# Apool – MICOS complex subunit Mic27 in Mus musculus [Q78IK4] (entries 1 to 216 of 433)

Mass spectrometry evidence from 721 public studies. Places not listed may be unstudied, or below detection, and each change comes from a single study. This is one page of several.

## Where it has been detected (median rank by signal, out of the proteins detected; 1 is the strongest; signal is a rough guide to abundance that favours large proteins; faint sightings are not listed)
• kidney tubules: rank 270 of 6100 (2 studies, 260 to 280)
• gastric epithelial cells: rank 270 of 4400 (1 study)
• right ventricle: rank 340 of 4800 (4 studies, 270 to 560)
• left atrium: rank 370 of 5300 (2 studies, 300 to 440)
• left ventricle: rank 370 of 4700 (6 studies, 290 to 580)
• right atrium: rank 430 of 5500 (2 studies, 290 to 560)
• brown adipose tissue: rank 410 of 4300 (11 studies, middle half 340 to 440)
• muscle-tendon junction: rank 370 of 3400 (1 study)
• colon epithelium (Mus musculus with Citrobacter rodentium): rank 510 of 6300 (1 study)
• intestinal epithelial cells: rank 580 of 7300 (1 study)
• skeletal muscle fibers: rank 270 of 1500 (3 studies, 240 to 270)
• heart: rank 410 of 3300 (39 studies, middle half 360 to 460)
• heart left ventricle: rank 370 of 2500 (8 studies, middle half 300 to 400)
• soleus muscle: rank 480 of 4200 (7 studies, 170 to 740)
• heart infarct border zone: rank 410 of 2900 (1 study)
• mini-oocytes: rank 620 of 6000 (1 study)
• extensor digitorum longus muscle: rank 490 of 3400 (2 studies, 390 to 580)
• cardiomyocytes: rank 330 of 1600 (4 studies, 260 to 540)
• diaphragm: rank 680 of 6100 (1 study)
• adipose tissue: rank 710 of 6500 (1 study)
• colon epithelial cells: rank 640 of 4700 (5 studies, 460 to 1700)
• stomach: rank 860 of 7700 (3 studies, 600 to 1800)
• forebrain: rank 890 of 7600 (1 study)
• hepatocytes: rank 640 of 3900 (5 studies, 400 to 1500)
• large intestine: rank 880 of 7300 (1 study)
• liver-recruited macrophages: rank 720 of 4600 (1 study)
• alveolar type 2 cells: rank 690 of 3700 (1 study)
• subcutaneous adipose tissue: rank 1100 of 8700 (1 study)
• sperm: rank 740 of 4200 (3 studies, 680 to 830)
• thoracic aorta: rank 1100 of 7900 (1 study)
• gonadal white adipocytes: rank 1000 of 7600 (1 study)
• oocytes: rank 710 of 3600 (5 studies, 520 to 1200)
• skeletal muscle: rank 700 of 3300 (15 studies, middle half 460 to 880)
• kidney: rank 890 of 5100 (27 studies, middle half 770 to 1000)
• hematopoietic progenitor cells: rank 1000 of 6600 (1 study)
• cardiac outflow tract: rank 1000 of 6200 (1 study)
• late 2-cell embryo: rank 920 of 5200 (2 studies, 780 to 1100)
• visceral adipose tissue: rank 1200 of 8700 (1 study)
• trachea: rank 460 of 1300 (1 study)
• gonadal adipose tissue: rank 1100 of 6400 (1 study)
• glomerulus: rank 960 of 5100 (4 studies, 530 to 2700)
• NCU10K cells: rank 810 of 3600 (1 study)
• gastrocnemius muscle: rank 790 of 3400 (5 studies, 400 to 1100)
• cecum: rank 920 of 4200 (1 study)
• late 1-cell embryo: rank 1000 of 5200 (2 studies, 900 to 1200)
• C2C12 myotubes: rank 880 of 3700 (4 studies, 380 to 1800)
• primary myoblasts: rank 1000 of 5000 (2 studies)
• 4-cell embryo: rank 880 of 3600 (2 studies, 800 to 950)
• spinal cord macrophages: rank 1300 of 8400 (1 study)
• J774A.1 cells: rank 1200 of 5900 (1 study)
• subcutaneous white adipose tissue: rank 1200 of 6100 (3 studies, 1000 to 1400)
• proximal colon: rank 1200 of 5900 (1 study)
• small intestine epithelium: rank 1000 of 4200 (2 studies, 730 to 1300)
• 8-cell embryo: rank 970 of 3900 (2 studies, 850 to 1100)
• primary hepatocytes: rank 1100 of 4900 (2 studies, 910 to 1300)
• splenic red pulp macrophages: rank 1300 of 6400 (1 study)
• intestinal smooth muscle: rank 490 of 960 (1 study)
• small intestine: rank 1200 of 6000 (2 studies, 1000 to 1400)
• distal colon: rank 1200 of 6000 (1 study)
• MII oocytes: rank 1100 of 5200 (3 studies, 940 to 1300)
• liver: rank 1100 of 4800 (90 studies, middle half 990 to 1200)
• dorsal root ganglion: rank 1400 of 7900 (3 studies, 1200 to 1700)
• circle of Willis: rank 1000 of 4000 (1 study)
• IMG microglial cells: rank 1400 of 7700 (2 studies, 1300 to 1600)
• marginal zone B cells: rank 1100 of 4900 (1 study)
• splenic marginal zone B cells: rank 1100 of 4900 (1 study)
• brain endothelial cells: rank 1100 of 4300 (5 studies, 990 to 1800)
• aortic root: rank 820 of 2400 (1 study)
• hepatoma cells: rank 1500 of 8600 (1 study)
• colon enterocytes: rank 640 of 1500 (1 study)
• pancreatic islets: rank 1300 of 5900 (5 studies, 1000 to 1700)
• pancreatic cancer cells: rank 1400 of 7100 (1 study)
• triceps brachii muscle: rank 760 of 2000 (1 study)
• muscle: rank 1000 of 3500 (2 studies, 920 to 1100)
• preCFU-E bone marrow progenitors: rank 1100 of 4400 (1 study)
• back skin: rank 1000 of 3600 (1 study)
• colon absorptive progenitor cells: rank 700 of 1600 (1 study)
• muscle stem cells: rank 1300 of 5900 (2 studies, 1200 to 1400)
• peritoneal mast cells: rank 1200 of 4700 (1 study)
• spinal cord neural stem cells: rank 1300 of 5400 (1 study)
• kidney glomerulus: rank 1600 of 8800 (1 study)
• tendon: rank 950 of 3000 (2 studies, 900 to 1000)
• astrocytes: rank 1500 of 6800 (2 studies, 1100 to 1800)
• cultured microglia: rank 1500 of 7000 (1 study)
• glomeruli: rank 1800 of 9700 (1 study)
• natural killer cells: rank 1200 of 4600 (2 studies, 960 to 1500)
• full-grown oocytes: rank 1000 of 3200 (2 studies, 870 to 1200)
• reprogrammed hepatocytes: rank 1100 of 3800 (1 study)
• tenocytes: rank 1500 of 6200 (1 study)
• small cell lung cancer cells: rank 1400 of 5700 (1 study)
• epididymal white adipose tissue: rank 1300 of 4800 (5 studies, 790 to 1400)
• type II pneumocytes: rank 740 of 1600 (1 study)
• dentate gyrus: rank 1300 of 4700 (1 study)
• Hoxb8-derived macrophages: rank 1300 of 5100 (2 studies, 1200 to 1500)
• flexor digitorum brevis muscle: rank 760 of 1700 (1 study)
• intestinal organoids: rank 1300 of 4600 (3 studies, 1200 to 1900)
• thymus: rank 1700 of 7800 (3 studies, 1200 to 2200)
• GT1-7 cells: rank 1200 of 3700 (1 study)
• lymph node T cells: rank 1600 of 7000 (1 study)
• ileum: rank 1200 of 3800 (2 studies, 850 to 1500)
• orthotopic ovarian tumor: rank 580 of 930 (1 study)
• colon crypt stem cells: rank 770 of 1600 (1 study)
• spleen B cells: rank 1500 of 5900 (2 studies, 1400 to 1500)
• kidney cortex: rank 810 of 1700 (2 studies)
• C2C12 cells: rank 1500 of 6100 (2 studies, 950 to 2100)
• E0771 cells: rank 1500 of 6000 (1 study)
• blastocyst: rank 1300 of 4300 (4 studies, 940 to 1900)
• immortalized macrophages: rank 1100 of 3400 (2 studies, 1000 to 1300)
• embryonic cerebral cortex: rank 1500 of 6200 (2 studies, 1500 to 1600)
• retina: rank 1300 of 4500 (12 studies, middle half 1200 to 1700)
• 1-cell embryo: rank 980 of 2500 (1 study)
• lung: rank 1500 of 5700 (18 studies, middle half 1300 to 1900)
• ML-1 cells: rank 1700 of 7000 (1 study)
• forepaw: rank 1200 of 3500 (1 study)
• morula: rank 1300 of 4300 (2 studies, 790 to 1800)
• Purkinje cells: rank 1000 of 2600 (1 study)
• B cells: rank 1600 of 6000 (3 studies, 870 to 3500)
• anterior presomitic mesoderm: rank 1800 of 7500 (1 study)
• CD4+ T cells: rank 1700 of 7100 (7 studies, 550 to 2900)
• colon secretory progenitor cells: rank 700 of 1100 (1 study)
• activated B cells: rank 1800 of 7800 (2 studies, 1800 to 1900)
• spleen: rank 1700 of 6300 (12 studies, middle half 1400 to 2000)
• somites: rank 1800 of 7500 (1 study)
• peritoneal exudate cells: rank 1400 of 4700 (1 study)
• quadriceps muscle: rank 1200 of 3100 (3 studies, 620 to 1400)
• podocytes: rank 1600 of 5500 (2 studies, 1200 to 1900)
• MIN6 cells: rank 1900 of 8300 (1 study)
• BMA3.1A7 cells: rank 1600 of 5500 (1 study)
• preMegE bone marrow progenitors: rank 1400 of 4200 (1 study)
• Th2 cells: rank 1800 of 7200 (2 studies, 1500 to 2100)
• superior mesenteric artery: rank 1100 of 2400 (1 study)
• cortical astrocytes: rank 1700 of 6500 (1 study)
• tibialis anterior muscle: rank 950 of 2000 (3 studies, 540 to 1100)
• glomerular endothelial cells: rank 1400 of 4000 (1 study)
• intestine: rank 1900 of 7600 (3 studies, 1200 to 2800)
• peritoneal macrophages: rank 1800 of 6800 (1 study)
• paw skin: rank 1800 of 6900 (2 studies, 1600 to 2000)
• aorta: rank 1400 of 4000 (4 studies, 1100 to 1700)
• Y1 cells: rank 1300 of 3400 (1 study)
• posterior presomitic mesoderm: rank 1900 of 7400 (1 study)
• Paneth cells (Mus musculus with Salmonella enterica): rank 1500 of 4600 (1 study)
• inhibitory forebrain neurons: rank 1300 of 3800 (1 study)
• pancreas: rank 1500 of 4800 (4 studies, 630 to 2100)
• intestinal crypt (Paneth cell-enriched): rank 700 of 1000 (1 study)
• bone marrow-derived macrophages: rank 1700 of 6100 (9 studies, middle half 1300 to 2900)
• spermatocytes: rank 1800 of 7000 (1 study)
• fibroblasts: rank 1800 of 6400 (2 studies, 1100 to 2400)
• intestinal crypts: rank 1400 of 3800 (2 studies, 1200 to 1500)
• thalamus: rank 2100 of 8800 (1 study)
• cortical cultures (Mus musculus with Human alphaherpesvirus 1): rank 1400 of 4100 (1 study)
• cortical cultures: rank 1500 of 4200 (1 study)
• ovary: rank 1900 of 6900 (2 studies, 1800 to 2000)
• bone marrow-derived dendritic cells: rank 1200 of 2900 (2 studies, 1100 to 1300)
• mesangial cells: rank 1300 of 3500 (1 study)
• naive CD8+ T cells: rank 1600 of 4700 (2 studies, 1200 to 1900)
• blood progenitor cells: rank 2100 of 8300 (1 study)
• bone marrow-derived dendritic cells (Mus musculus with Murine coronavirus): rank 1200 of 2600 (1 study)
• rectus femoris muscle: rank 1200 of 2700 (1 study)
• head: rank 1800 of 5800 (1 study)
• osteoclasts: rank 1400 of 3400 (1 study)
• lung fibroblasts: rank 2000 of 7100 (1 study)
• jejunum: rank 1700 of 5400 (3 studies, 1700 to 2600)
• alveolar macrophages: rank 1500 of 4000 (1 study)
• pluripotent stem cells: rank 2000 of 7000 (1 study)
• CD8+ T cells: rank 1900 of 6600 (13 studies, middle half 1700 to 2300)
• Neuro-2a cells: rank 2000 of 7200 (2 studies, 1700 to 2300)
• Paneth cells: rank 1600 of 4600 (1 study)
• Hepa 1-6 cells: rank 1900 of 6100 (2 studies, 1700 to 2100)
• cecal submucosal edema: rank 1100 of 2100 (1 study)
• RAW264.7 cells: rank 1800 of 5100 (4 studies, 680 to 2700)
• preosteoclasts: rank 1800 of 5600 (1 study)
• pulmonary artery smooth muscle cells: rank 1200 of 2200 (1 study)
• γδT17 cells: rank 1900 of 6100 (1 study)
• EpH4 cells: rank 1100 of 1800 (1 study)
• lung adenocarcinoma cells: rank 1900 of 5500 (1 study)
• nucleus pulposus: rank 1600 of 4300 (1 study)
• colon (Mus musculus with Citrobacter rodentium): rank 1700 of 4700 (1 study)
• embryo: rank 1900 of 5400 (2 studies, 1500 to 2200)
• immortalized bone marrow-derived macrophages: rank 1700 of 4300 (4 studies, 1400 to 3000)
• activated splenocytes: rank 1800 of 5000 (1 study)
• T-cell blasts: rank 1600 of 4100 (1 study)
• colon: rank 1500 of 3300 (10 studies, middle half 1300 to 1600)
• 2-cell embryo: rank 1200 of 2200 (1 study)
• macrophages: rank 1900 of 5500 (2 studies, 1200 to 2700)
• cancer-associated fibroblasts: rank 1900 of 5500 (1 study)
• BV-2 cells: rank 2000 of 6100 (4 studies, 1300 to 3300)
• cortical neurons: rank 2100 of 6500 (4 studies, 1500 to 3500)
• spinal cord stem cell cultures: rank 1800 of 4900 (1 study)
• lacrimal gland: rank 1000 of 1500 (1 study)
• cortical thymic epithelial cells: rank 1400 of 2900 (1 study)
• bone marrow pro/pre-B cells: rank 1700 of 4200 (1 study)
• lymph node fibroblastic reticular cells: rank 1400 of 2800 (1 study)
• N9 microglia: rank 2100 of 6300 (1 study)
• MutuDC cells: rank 2100 of 6400 (1 study)
• kidney (Mus musculus with Mouse kidney parvovirus): rank 1200 of 2100 (1 study)
• back skin dermis: rank 1200 of 1900 (1 study)
• liver sinusoidal endothelial cells: rank 2200 of 6500 (1 study)
• sciatic nerve: rank 2200 of 6700 (4 studies, 1400 to 2200)
• abscess interface (Mus musculus with Staphylococcus aureus): rank 1300 of 2200 (1 study)
• primary neurons: rank 2600 of 9200 (1 study)
• embryonic fibroblasts: rank 2000 of 5500 (23 studies, middle half 1600 to 2300)
• KP-1 cells: rank 1700 of 3600 (1 study)
• AML12 cells: rank 1800 of 4100 (3 studies, 1700 to 2400)
• cortex: rank 2300 of 6700 (1 study)
• spermatogonia: rank 2100 of 5900 (2 studies, 1700 to 2600)
• neural stem cells: rank 1700 of 3700 (4 studies, 800 to 2300)
• submandibular gland: rank 1700 of 3900 (1 study)
• blood basophils: rank 1700 of 3700 (1 study)
• MH22a cells: rank 2200 of 6300 (1 study)
• brain: rank 2200 of 5800 (30 studies, middle half 1800 to 2600)
• NIH-3T3 cells: rank 2100 of 5300 (6 studies, 1400 to 3600)
• cortical GFP-negative cells: rank 1800 of 3900 (2 studies, 1500 to 2100)
• retinal progenitor cells: rank 2000 of 4700 (1 study)
• microglia: rank 2200 of 6000 (9 studies, middle half 1700 to 2500)
• LLC cells: rank 2100 of 5500 (1 study)
• kidney abscess (Mus musculus with Staphylococcus aureus): rank 1300 of 2100 (1 study)